Title: Blood plasma proteome of human patients with septic acute kidney injury, subphenotype 1

Plasma was collected from intensive-care patients with sepsis-associated acute kidney injury in a Finnish multicentre cohort. The plasma was digested with Lys-C and trypsin without depletion of abundant proteins and analysed by data-independent acquisition mass spectrometry. Septic acute kidney injury has been split into two subphenotypes of differing severity by latent class analysis of clinical and molecular markers, and these patients belong to subphenotype 1.

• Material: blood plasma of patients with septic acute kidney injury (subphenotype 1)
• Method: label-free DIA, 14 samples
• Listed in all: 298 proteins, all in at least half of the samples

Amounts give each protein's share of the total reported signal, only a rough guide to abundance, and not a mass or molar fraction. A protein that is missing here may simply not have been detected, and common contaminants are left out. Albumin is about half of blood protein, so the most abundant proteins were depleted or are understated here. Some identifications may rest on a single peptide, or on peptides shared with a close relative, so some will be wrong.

gene,accession,protein name,amount (%)
IGKV1D-33,P01593,Immunoglobulin kappa variable 1D-33,4.2
IGKC,P01834,Immunoglobulin kappa constant,3.8
IGHG1,P01857,Immunoglobulin heavy constant gamma 1,3.6
HP,P00738,Haptoglobin,3.3
IGHV3-13,P01766,Immunoglobulin heavy variable 3-13,3
SAA1,P0DJI8,Serum amyloid A-1 protein,2.3
ALB,P02768,Albumin,2.3
P0CG05,P0CG05,,1.9
CRP,P02741,C-reactive protein,1.9
APOA1,P02647,Apolipoprotein A-I,1.8
FGG,P02679,Fibrinogen gamma chain,1.7
IGKV1-5,P01602,Immunoglobulin kappa variable 1-5,1.6
ORM1,P02763,Alpha-1-acid glycoprotein 1,1.6
IGHG2,P01859,Immunoglobulin heavy constant gamma 2,1.5
APOA2,P02652,Apolipoprotein A-II,1.4
SERPINA1,P01009,Alpha-1-antitrypsin,1.3
SERPINA3,P01011,Alpha-1-antichymotrypsin,1.2
HPR,P00739,Haptoglobin-related protein,1.1
SAA4,P35542,Serum amyloid A-4 protein,1
FGA,P02671,Fibrinogen alpha chain,1
FGB,P02675,Fibrinogen beta chain,1
APOC3,P02656,Apolipoprotein C-III,1
IGHV3-23,P01764,Immunoglobulin heavy variable 3-23,0.96
C3,P01024,Complement C3,0.95
A8MT79,A8MT79,,0.94
IGHG3,P01860,Immunoglobulin heavy constant gamma 3,0.93
TF,P02787,Serotransferrin,0.91
IGHV1-69,P01742,Immunoglobulin heavy variable 1-69,0.87
VTN,P04004,Vitronectin,0.81
IGHG4,P01861,Immunoglobulin heavy constant gamma 4,0.8
IGKV2D-40,P01614,Immunoglobulin kappa variable 2D-40,0.74
IGHV3-48,P01763,Immunoglobulin heavy variable 3-48,0.74
HPX,P02790,Hemopexin,0.67
IGHA1,P01876,Immunoglobulin heavy constant alpha 1,0.66
A2M,P01023,Alpha-2-macroglobulin,0.65
IGLV1-47,P01700,Immunoglobulin lambda variable 1-47,0.63
IGHV3-33,P01772,Immunoglobulin heavy variable 3-33,0.63
IGHM,P01871,Immunoglobulin heavy constant mu,0.62
IGLV3-19,P01714,Immunoglobulin lambda variable 3-19,0.62
IGKV3-20,P01619,Immunoglobulin kappa variable 3-20,0.61
AZGP1,P25311,Zinc-alpha-2-glycoprotein,0.58
IGKV4-1,P06312,Immunoglobulin kappa variable 4-1,0.56
APOC2,P02655,Apolipoprotein C-II,0.54
LRG1,P02750,Leucine-rich alpha-2-glycoprotein,0.54
IGLV3-25,P01717,Immunoglobulin lambda variable 3-25,0.5
IGLV7-43,P04211,Immunoglobulin lambda variable 7-43,0.46
A1BG,P04217,Alpha-1B-glycoprotein,0.45
SAA2,P0DJI9,Serum amyloid A-2 protein,0.45
IGHA2,P01877,Immunoglobulin heavy constant alpha 2,0.43
GC,P02774,Vitamin D-binding protein,0.42
APOD,P05090,Apolipoprotein D,0.41
IGKV1-16,P04430,Immunoglobulin kappa variable 1-16,0.4
JCHAIN,P01591,Immunoglobulin J chain,0.39
IGLV3-21,P80748,Immunoglobulin lambda variable 3-21,0.39
IGHV1-2,P23083,Immunoglobulin heavy variable 1-2,0.38
C1QA,P02745,Complement C1q subcomponent subunit A,0.37
ORM2,P19652,Alpha-1-acid glycoprotein 2,0.37
C4BPA,P04003,C4b-binding protein alpha chain,0.37
IGHV3-30,P01768,Immunoglobulin heavy variable 3-30,0.35
PON3,Q15166,Serum paraoxonase/lactonase 3,0.34
IGHV1-46,P01743,Immunoglobulin heavy variable 1-46,0.33
C4A,P0C0L4,Complement C4-A,0.32
C1QC,P02747,Complement C1q subcomponent subunit C,0.31
PAK4,O96013,Serine/threonine-protein kinase PAK 4,0.31
SERPING1,P05155,Plasma protease C1 inhibitor,0.3
ITIH2,P19823,Inter-alpha-trypsin inhibitor heavy chain H2,0.28
ITIH4,Q14624,Inter-alpha-trypsin inhibitor heavy chain H4,0.28
CFB,P00751,Complement factor B,0.28
AHSG,P02765,Alpha-2-HS-glycoprotein,0.27
LBP,P18428,Lipopolysaccharide-binding protein,0.27
APOC1,P02654,Apolipoprotein C-I,0.26
CFH,P08603,Complement factor H,0.26
IGHV3-7,P01780,Immunoglobulin heavy variable 3-7,0.26
CP,P00450,Ceruloplasmin,0.26
HBB,P68871,Hemoglobin subunit beta,0.25
APOH,P02749,Beta-2-glycoprotein 1,0.25
CLU,P10909,Clusterin,0.24
LPA,P08519,Apolipoprotein(a),0.24
C9,P02748,Complement component C9,0.23
HBA1,P69905,Hemoglobin subunit alpha,0.23
CFHR1,Q03591,Complement factor H-related protein 1,0.22
IGKV3-11,P04433,Immunoglobulin kappa variable 3-11,0.21
ITIH1,P19827,Inter-alpha-trypsin inhibitor heavy chain H1,0.21
APOE,P02649,Apolipoprotein E,0.2
F2,P00734,Prothrombin,0.2
AFM,P43652,Afamin,0.19
PON1,P27169,Serum paraoxonase/arylesterase 1,0.19
KNG1,P01042,Kininogen-1,0.19
IGKV2-30,P06310,Immunoglobulin kappa variable 2-30,0.18
GPX3,P22352,Glutathione peroxidase 3,0.18
CFHR2,P36980,Complement factor H-related protein 2,0.18
F12,P00748,Coagulation factor XII,0.17
B2M,P61769,Beta-2-microglobulin,0.17
C7,P10643,Complement component C7,0.17
P04434,P04434,,0.17
AMBP,P02760,Protein AMBP,0.16
APOA4,P06727,Apolipoprotein A-IV,0.16
CD5L,O43866,CD5 antigen-like,0.16
SERPINF2,P08697,Alpha-2-antiplasmin,0.16
SERPINC1,P01008,Antithrombin-III,0.16
DEFA1,P59665,Neutrophil defensin 1,0.16
IGKV2D-28,P01615,Immunoglobulin kappa variable 2D-28,0.16
PLG,P00747,Plasminogen,0.15
HRG,P04196,Histidine-rich glycoprotein,0.15
AGT,P01019,Angiotensinogen,0.15
C4BPB,P20851,C4b-binding protein beta chain,0.14
IGLL1,P15814,Immunoglobulin lambda-like polypeptide 1,0.14
C5,P01031,Complement C5,0.14
C4B,P0C0L5,Complement C4-B,0.13
PGLYRP2,Q96PD5,N-acetylmuramoyl-L-alanine amidase,0.13
CPN2,P22792,Carboxypeptidase N subunit 2,0.13
APOM,O95445,Apolipoprotein M,0.13
CPN1,P15169,Carboxypeptidase N catalytic chain,0.13
APOB,P04114,Apolipoprotein B-100,0.13
APOF,Q13790,Apolipoprotein F,0.13
RBP4,P02753,Retinol-binding protein 4,0.12
IGLC7,A0M8Q6,Immunoglobulin lambda constant 7,0.12
CFI,P05156,Complement factor I,0.12
IGKV1D-12,P01611,Immunoglobulin kappa variable 1D-12,0.12
ITIH3,Q06033,Inter-alpha-trypsin inhibitor heavy chain H3,0.12
C1R,P00736,Complement C1r subcomponent,0.11
APOL1,O14791,Apolipoprotein L1,0.11
IGHV3-53,P01767,Immunoglobulin heavy variable 3-53,0.11
SERPIND1,P05546,Heparin cofactor 2,0.1
FBLN1,P23142,Fibulin-1,0.1
LUM,P51884,Lumican,0.1
C8G,P07360,Complement component C8 gamma chain,0.1
GSN,P06396,Gelsolin,0.099
SERPINF1,P36955,Pigment epithelium-derived factor,0.096
SERPINA6,P08185,Corticosteroid-binding globulin,0.095
REG1A,P05451,Lithostathine-1-alpha,0.091
IGKV1-39,P01597,Immunoglobulin kappa variable 1-39,0.091
C2,P06681,Complement C2,0.09
IGHV4-34,P06331,Immunoglobulin heavy variable 4-34,0.09
PLGLB1,Q02325,Plasminogen-like protein B,0.088
C1S,P09871,Complement C1s subcomponent,0.087
IGKV1D-16,P01601,Immunoglobulin kappa variable 1D-16,0.087
SERPINA7,P05543,Thyroxine-binding globulin,0.082
HABP2,Q14520,Factor VII-activating protease,0.079
CLEC3B,P05452,Tetranectin,0.076
C1QB,P02746,Complement C1q subcomponent subunit B,0.075
TTR,P02766,Transthyretin,0.073
FCN3,O75636,Ficolin-3,0.069
C8B,P07358,Complement component C8 beta chain,0.069
PROS1,P07225,Vitamin K-dependent protein S,0.069
HBD,P02042,Hemoglobin subunit delta,0.068
IGF2,P01344,Insulin-like growth factor 2,0.065
KLKB1,P03952,Plasma kallikrein,0.064
IGHD,P01880,Immunoglobulin heavy constant delta,0.063
LYZ,P61626,Lysozyme C,0.059
SERPINA10,Q9UK55,Protein Z-dependent protease inhibitor,0.059
C8A,P07357,Complement component C8 alpha chain,0.058
F10,P00742,Coagulation factor X,0.057
C6,P13671,Complement component C6,0.057
EFEMP1,Q12805,EGF-containing fibulin-like extracellular matrix protein 1,0.057
BTBD18,B2RXH4,BTB/POZ domain-containing protein 18,0.056
SERPINA4,P29622,Kallistatin,0.055
PIGR,P01833,Polymeric immunoglobulin receptor,0.052
IGKV1-17,P01599,Immunoglobulin kappa variable 1-17,0.051
PRG4,Q92954,Proteoglycan 4,0.05
S100A8,P05109,Protein S100-A8,0.05
IGLV3-1,P01715,Immunoglobulin lambda variable 3-1,0.049
F9,P00740,Coagulation factor IX,0.048
C1RL,Q9NZP8,Complement C1r subcomponent-like protein,0.048
FCGR3A,P08637,Low affinity immunoglobulin gamma Fc region receptor III-A,0.046
PLTP,P55058,Phospholipid transfer protein,0.046
CST3,P01034,Cystatin-C,0.045
CD14,P08571,Monocyte differentiation antigen CD14,0.045
COMP,P49747,Cartilage oligomeric matrix protein,0.042
CPB2,Q96IY4,Carboxypeptidase B2,0.042
CFP,P27918,Properdin,0.041
ECM1,Q16610,Extracellular matrix protein 1,0.041
ACTA2,P62736,"Actin, aortic smooth muscle",0.04
QSOX1,O00391,Sulfhydryl oxidase 1,0.04
FCGBP,Q9Y6R7,IgGFc-binding protein,0.04
PTGDS,P41222,Prostaglandin-H2 D-isomerase,0.039
FETUB,Q9UGM5,Fetuin-B,0.038
FN1,P02751,Fibronectin,0.038
PZP,P20742,Pregnancy zone protein,0.037
IGFALS,P35858,Insulin-like growth factor-binding protein complex acid labile subunit,0.036
TGFBI,Q15582,Transforming growth factor-beta-induced protein ig-h3,0.036
CFHR5,Q9BXR6,Complement factor H-related protein 5,0.035
SELENOP,P49908,Selenoprotein P,0.035
TIMP1,P01033,Metalloproteinase inhibitor 1,0.035
VWF,P04275,von Willebrand factor,0.035
BTD,P43251,Biotinidase,0.035
CFD,P00746,Complement factor D,0.034
LGALS3BP,Q08380,Galectin-3-binding protein,0.034
SHROOM3,Q8TF72,Protein Shroom3,0.034
IGFBP4,P22692,Insulin-like growth factor-binding protein 4,0.033
LCAT,P04180,Phosphatidylcholine-sterol acyltransferase,0.033
IGLV1-51,P01701,Immunoglobulin lambda variable 1-51,0.033
ATRN,O75882,Attractin,0.032
HSP90B1,P14625,Endoplasmin,0.031
MASP1,P48740,Mannan-binding lectin serine protease 1,0.03
BCHE,P06276,Cholinesterase,0.03
TNXA,Q16473,Putative tenascin-XA,0.029
ACTB,P60709,"Actin, cytoplasmic 1",0.029
CA1,P00915,Carbonic anhydrase 1,0.028
ADIPOQ,Q15848,Adiponectin,0.028
GPLD1,P80108,Phosphatidylinositol-glycan-specific phospholipase D,0.028
PPBP,P02775,Platelet basic protein,0.027
SELL,P14151,L-selectin,0.027
F13B,P05160,Coagulation factor XIII B chain,0.027
IGLV2-11,P01706,Immunoglobulin lambda variable 2-11,0.026
CHI3L1,P36222,Chitinase-3-like protein 1,0.026
ALDOA,P04075,Fructose-bisphosphate aldolase A,0.024
S100A9,P06702,Protein S100-A9,0.023
LCP1,P13796,Plastin-2,0.023
PROC,P04070,Vitamin K-dependent protein C,0.023
F13A1,P00488,Coagulation factor XIII A chain,0.023
PVR,P15151,Poliovirus receptor,0.022
HSPA5,P11021,Endoplasmic reticulum chaperone BiP,0.021
GP1BA,P07359,Platelet glycoprotein Ib alpha chain,0.021
CD44,P16070,CD44 antigen,0.021
VASN,Q6EMK4,Vasorin,0.021
HGFAC,Q04756,Hepatocyte growth factor activator serine protease,0.021
RNASE1,P07998,Ribonuclease pancreatic,0.02
MST1,P26927,Hepatocyte growth factor-like protein,0.02
F11,P03951,Coagulation factor XI,0.02
F5,P12259,Coagulation factor V,0.02
APCS,P02743,Serum amyloid P-component,0.02
SHBG,P04278,Sex hormone-binding globulin,0.02
CRISP3,P54108,Cysteine-rich secretory protein 3,0.02
APMAP,Q9HDC9,Adipocyte plasma membrane-associated protein,0.019
MGP,P08493,Matrix Gla protein,0.019
HSP90B2P,Q58FF3,Putative endoplasmin-like protein,0.019
FBLN5,Q9UBX5,Fibulin-5,0.019
SOD3,P08294,Extracellular superoxide dismutase [Cu-Zn],0.019
TFRC,P02786,Transferrin receptor protein 1,0.019
MAN1A1,P33908,"Mannosyl-oligosaccharide 1,2-alpha-mannosidase IA",0.017
LDHAL6A,Q6ZMR3,L-lactate dehydrogenase A-like 6A,0.017
RNASE4,P34096,Ribonuclease 4,0.017
NRP1,O14786,Neuropilin-1,0.017
CNDP1,Q96KN2,Beta-Ala-His dipeptidase,0.016
ICAM1,P05362,Intercellular adhesion molecule 1,0.016
IGFBP2,P18065,Insulin-like growth factor-binding protein 2,0.016
CTSB,P07858,Cathepsin B,0.016
CDH5,P33151,Cadherin-5,0.016
HSPA6,P17066,Heat shock 70 kDa protein 6,0.015
VCAM1,P19320,Vascular cell adhesion protein 1,0.015
PROZ,P22891,Vitamin K-dependent protein Z,0.015
COLEC11,Q9BWP8,Collectin-11,0.015
CTSD,P07339,Cathepsin D,0.014
OLFM1,Q99784,Noelin,0.014
NID1,P14543,Nidogen-1,0.013
PF4,P02776,Platelet factor 4,0.013
PRDX2,P32119,Peroxiredoxin-2,0.013
IGF1,P05019,Insulin-like growth factor 1,0.012
CD163,Q86VB7,Scavenger receptor cysteine-rich type 1 protein M130,0.012
KRT20,P35900,"Keratin, type I cytoskeletal 20",0.012
B4GALT1,P15291,"Beta-1,4-galactosyltransferase 1",0.012
PLXDC2,Q6UX71,Plexin domain-containing protein 2,0.012
TNC,P24821,Tenascin,0.011
IGKV3-15,P01624,Immunoglobulin kappa variable 3-15,0.011
PLA2G2A,P14555,"Phospholipase A2, membrane associated",0.011
ALDOB,P05062,Fructose-bisphosphate aldolase B,0.011
MCAM,P43121,Cell surface glycoprotein MUC18,0.011
COL6A1,P12109,Collagen alpha-1(VI) chain,0.011
PI16,Q6UXB8,Peptidase inhibitor 16,0.011
IGFBP3,P17936,Insulin-like growth factor-binding protein 3,0.01
CAMP,P49913,Cathelicidin antimicrobial peptide,0.0098
ANG,P03950,Angiogenin,0.0096
LDHB,P07195,L-lactate dehydrogenase B chain,0.0093
TNXB,P22105,Tenascin-X,0.0093
HLA-A,P04439,"HLA class I histocompatibility antigen, A alpha chain",0.0091
HSPG2,P98160,Basement membrane-specific heparan sulfate proteoglycan core protein,0.0085
SERPINA5,P05154,Plasma serine protease inhibitor,0.0081
PRTN3,P24158,Myeloblastin,0.0079
MMP14,P50281,Matrix metalloproteinase-14,0.0078
DBH,P09172,Dopamine beta-hydroxylase,0.0077
SPINK1,P00995,Serine protease inhibitor Kazal-type 1,0.0075
H2AC4,P04908,Histone H2A type 1-B/E,0.0075
COL6A3,P12111,Collagen alpha-3(VI) chain,0.0073
SPP2,Q13103,Secreted phosphoprotein 24,0.0073
PEPD,P12955,Xaa-Pro dipeptidase,0.0072
CD59,P13987,CD59 glycoprotein,0.0069
THBS1,P07996,Thrombospondin-1,0.0068
ANPEP,P15144,Aminopeptidase N,0.0067
GRN,P28799,Progranulin,0.0061
IGFBP6,P24592,Insulin-like growth factor-binding protein 6,0.0057
PCYOX1,Q9UHG3,Prenylcysteine oxidase 1,0.0053
PCOLCE,Q15113,Procollagen C-endopeptidase enhancer 1,0.0051
VCL,P18206,Vinculin,0.005
EZR,P15311,Ezrin,0.0049
YWHAZ,P63104,14-3-3 protein zeta/delta,0.0046
PKM,P14618,Pyruvate kinase PKM,0.0045
BST1,Q10588,ADP-ribosyl cyclase/cyclic ADP-ribose hydrolase 2,0.0044
COLEC10,Q9Y6Z7,Collectin-10,0.0042
FSTL1,Q12841,Follistatin-related protein 1,0.0042
CDHR2,Q9BYE9,Cadherin-related family member 2,0.0036
MT1E,P04732,Metallothionein-1E,0.0034
PRKCSH,P14314,Glucosidase 2 subunit beta,0.003
DAG1,Q14118,Dystroglycan 1,0.003
LDHA,P00338,L-lactate dehydrogenase A chain,0.0024
LRP1,Q07954,Prolow-density lipoprotein receptor-related protein 1,0.0016
LAMC1,P11047,Laminin subunit gamma-1,0.0012
BASP1,P80723,Brain acid soluble protein 1,0.0011

Immunoglobulin chains, haptoglobin, albumin, apolipoproteins and fibrinogen rank near the top, as expected for plasma that was not depleted of its abundant proteins. Acute-phase reactants such as serum amyloid A-1 and A-2, C-reactive protein, alpha-1-acid glycoprotein 1 and alpha-1-antichymotrypsin rank highly, consistent with the systemic inflammation of sepsis.